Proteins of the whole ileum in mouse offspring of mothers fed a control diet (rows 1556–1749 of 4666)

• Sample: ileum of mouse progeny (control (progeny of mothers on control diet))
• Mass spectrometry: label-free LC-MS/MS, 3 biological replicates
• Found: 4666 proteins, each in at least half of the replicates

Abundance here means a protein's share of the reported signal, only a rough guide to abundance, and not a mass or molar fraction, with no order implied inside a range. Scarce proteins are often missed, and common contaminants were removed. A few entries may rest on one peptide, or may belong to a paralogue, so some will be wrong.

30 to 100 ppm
• Abcb7 [Q61102]
• Abracl [Q4KML4]
• Acaca [Q5SWU9]
• Actr10 [Q9QZB7]
• Aldh1a3 [Q9JHW9]
• Aldh1a7 [O35945]
• Alox15 [P39654]
• Amdhd2 [Q8JZV7]
• Ano6 [Q6P9J9]
• Anxa3 [O35639]
• Apoo [Q9DCZ4]
• Aqp1 [Q02013]
• Arfgef1 [G3X9K3]
• Arl6ip5 [Q8R5J9]
• Arrb1 [Q8BWG8]
• Aspscr1 [Q8VBT9]
• Atl2 [Q6PA06]
• Atp8b1 [Q148W0]
• Baiap2l2 [Q80Y61]
• Camk1d [Q8BW96]
• Carhsp1 [Q9CR86]
• Cars1 [Q9ER72]
• Cavin2 [Q63918]
• Ccdc47 [Q9D024]
• Cds2 [Q99L43]
• Cela1 [Q91X79]
• Cela3b [Q9CQ52]
• Cenpv [Q9CXS4]
• Clptm1 [Q8VBZ3]
• Col18a1 [P39061]
• Cops5 [O35864]
• Cox7a2l [Q61387]
• Cox7c [P17665]
• Crk [Q64010]
• Ctps1 [P70698]
• Cyp4b1 [Q64462]
• Dap3 [Q9ER88]
• Dctn3 [Q9Z0Y1]
• Ddx42 [Q810A7]
• Ddx46 [Q569Z5]
• Dhcr7 [O88455]
• Dhx34 [Q9DBV3]
• Dnajc7 [Q9QYI3]
• Dsc2 [P55292]
• Ebp [P70245]
• Efhd2 [Q9D8Y0]
• Efl1 [Q8C0D5]
• Eif3g [Q9Z1D1]
• Elovl1 [Q9JLJ5]
• Eno3 [P21550]
• Enpp3 [Q6DYE8]
• Epb41l2 [O70318]
• Ero1a [Q8R180]
• Fabp5 [Q05816]
• Faf2 [Q3TDN2]
• Fah [P35505]
• Fam162a [Q9D6U8]
• Fam3b [Q9D309]
• Fam3d [P97805]
• Fcho2 [Q3UQN2]
• Fermt3 [Q8K1B8]
• Fmo4 [Q8VHG0]
• Fn1 [P11276]
• Fuom [Q8R2K1]
• G3bp2 [P97379]
• Galnt4 [O08832]
• Gfm1 [Q8K0D5]
• Ggt1 [Q60928]
• Glul [P15105]
• Gnaq [P21279]
• Golph3l [Q8R088]
• Gpat3 [Q8C0N2]
• Gps1 [Q99LD4]
• Grb2 [Q60631]
• Gsk3b [Q9WV60]
• Gtf2i [Q9ESZ8]
• Gtpbp1 [O08582]
• Gzma [P11032]
• H2ac11 [C0HKE5]
• H2ac21 [Q64522]
• Hsd17b2 [P51658]
• Htra2 [Q9JIY5]
• Iah1 [Q9DB29]
• Ifi35 [Q9D8C4]
• Ighg2b [P01867]
• Ipo9 [Q91YE6]
• Irgm1 [Q60766]
• Kng1 [O08677]
• Kpna1 [Q60960]
• Lad1 [P57016]
• Lamc1 [P02468]
• Lars2 [Q8VDC0]
• Lgals3bp [Q07797]
• Lnpep [Q8C129]
• Lrriq1 [Q0P5X1]
• Lypla2 [Q9WTL7]
• Magoh [P61327]
• Manf [Q9CXI5]
• Map2k3 [O09110]
• Mccc1 [Q99MR8]
• Mcts1 [Q9DB27]
• Mtx1 [P47802]
• Mtx2 [O88441]
• Mvd [Q99JF5]
• Myg1 [Q9JK81]
• Myo1e [E9Q634]
• Nap1l1 [P28656]
• Nceh1 [Q8BLF1]
• Ncln [Q8VCM8]
• Ndrg3 [Q9QYF9]
• Ndufa11 [Q9D8B4]
• Ndufb3 [Q9CQZ6]
• Niban2 [Q8R1F1]
• Nit1 [Q8VDK1]
• Nlrp6 [Q91WS2]
• Nutf2 [P61971]
• Pcyt2 [Q922E4]
• Pdlim3 [O70209]
• Pds5b [Q4VA53]
• Pgrmc1 [O55022]
• Pla2g2a [P31482]
• Plch1 [Q4KWH5]
• Plpbp [Q9Z2Y8]
• Pls3 [Q99K51]
• Pnpt1 [Q8K1R3]
• Ppa2 [Q91VM9]
• Ppp2r5c [Q60996]
• Ppp6c [Q9CQR6]
• Prkar1a [Q9DBC7]
• Prpf31 [Q8CCF0]
• Prrc1 [Q3UPH1]
• Psmd4 [O35226]
• Ptpn11 [P35235]
• Puf60 [Q3UEB3]
• Rab5b [P61021]
• Ranbp1 [P34022]
• Ranbp2 [Q9ERU9]
• Raver1 [Q9CW46]
• Reep6 [Q9JM62]
• Reg3g [O09049]
• Rhot1 [Q8BG51]
• Rigi [Q6Q899]
• Rnf213 [E9Q555]
• Rock2 [P70336]
• Rpl22l1 [Q9D7S7]
• Scarb2 [O35114]
• Sec11c [Q9D8V7]
• Sec23ip [Q6NZC7]
• Sec61b [Q9CQS8]
• Sec63 [Q8VHE0]
• Sephs1 [Q8BH69]
• Septin6 [Q9R1T4]
• Septin8 [Q8CHH9]
• Sh3bgrl [Q9JJU8]
• Slc10a2 [P70172]
• Slc25a13 [Q9QXX4]
• Slc34a2 [Q9DBP0]
• Slc4a4 [O88343]
• Slc51a [Q8R000]
• Smarca5 [Q91ZW3]
• Smarcc2 [Q6PDG5]
• Snx4 [Q91YJ2]
• Spint1 [Q9R097]
• Stxbp2 [Q64324]
• Sub1 [P11031]
• Sugt1 [Q9CX34]
• Supt16h [Q920B9]
• Swap70 [Q6A028]
• Tcea1 [P10711]
• Tm9sf4 [Q8BH24]
• Tmem43 [Q9DBS1]
• Tmod3 [Q9JHJ0]
• Tmt1b [Q9DD20]
• Tmx3 [Q8BXZ1]
• Tnc [Q80YX1]
• Tradd [Q3U0V2]
• Trim25 [Q61510]
• Trim58 [Q5NCC9]
• Ttll12 [Q3UDE2]
• Tubb3 [Q9ERD7]
• Tubb6 [Q922F4]
• Twf2 [Q9Z0P5]
• Uba3 [Q8C878]
• Uba6 [Q8C7R4]
• Ube2m [P61082]
• Uchl5 [Q9WUP7]
• Ufc1 [Q9CR09]
• Umps [P13439]
• Unc45a [Q99KD5]
• Vapb [Q9QY76]
• Vps26b [Q8C0E2]
• Wdfy4 [E9Q2M9]
• Xpo5 [Q924C1]
• Yes1 [Q04736]